**Proteasome subunit alpha type-5 (PSMA5) in Bos taurus [Q5E987]**

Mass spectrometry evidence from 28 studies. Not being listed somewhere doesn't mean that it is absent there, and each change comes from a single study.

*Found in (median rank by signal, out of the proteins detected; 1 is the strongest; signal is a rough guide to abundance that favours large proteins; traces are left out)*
  submandibular gland	#180 of 3100 (1 study)
  myoblasts	#250 of 4800 (1 study)
  liver	#130 of 720 (1 study)
  cumulus cells	#310 of 2100 (1 study)
  testis	#460 of 4400 (1 study)
  sperm	#330 of 1700 (3 studies, 300 to 690)
  corpus luteum	#330 of 1700 (1 study)
  anterior pituitary	#530 of 3800 (1 study)
  skeletal muscle	#320 of 940 (1 study)
  rumen wall	#260 of 560 (1 study)
  MDBK cells	#620 of 3100 (1 study)
  MDBK cells (Bos taurus with Caprine alphaherpesvirus 1)	#630 of 3100 (1 study)
  oocytes	#270 of 560 (1 study)
  8-12 cell embryo	#470 of 1600 (1 study)
  rumen epithelium	#660 of 3000 (1 study)
  4-6 cell embryo	#540 of 1600 (1 study)
  kidney	#1100 of 5200 (1 study)
  vitreous humor	#500 of 1200 (1 study)
  arcuate nucleus	#990 of 4300 (1 study)
  endometrial epithelial cells	#760 of 1700 (1 study)
  embryo	#780 of 1700 (1 study)
  blastocyst	#1000 of 2200 (2 studies, 540 to 1500)
  milk somatic cells	#910 of 1500 (1 study)
  granulosa cells	#2100 of 4100 (1 study)

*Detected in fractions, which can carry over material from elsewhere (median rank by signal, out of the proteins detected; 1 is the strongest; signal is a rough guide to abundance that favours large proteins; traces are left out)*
  liver, membranes	#220 of 1000 (1 study)
  endometrium, decellularized extracellular matrix	#360 of 1900 (1 study)
  fetal bovine serum, small extracellular vesicles	#230 of 800 (1 study)
  oviduct, decellularized extracellular matrix	#440 of 2500 (1 study)
  seminal plasma, extracellular vesicles	#380 of 1800 (1 study)
  ovarian medulla, decellularized extracellular matrix	#500 of 2200 (1 study)
  uterine fluid, extracellular vesicles	#510 of 2100 (1 study)

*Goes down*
  heat inactivation after EV depletion vs no heat inactivation — small extracellular vesicles isolated by ultracentrifugation from foetal bovine serum — 3.7x (n=3)

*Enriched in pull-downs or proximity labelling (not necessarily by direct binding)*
  anti-PA200 pull-down vs OX8 control antibody pull-down — immunoprecipitates from bovine testis — 50x (n=4)
  MCP21 (anti-alpha2) pull-down vs OX8 control antibody pull-down — immunoprecipitates from bovine testis — 260x (n=4)
  anti-alpha4s pull-down vs OX8 control antibody pull-down — immunoprecipitates from bovine testis — 95x (n=4)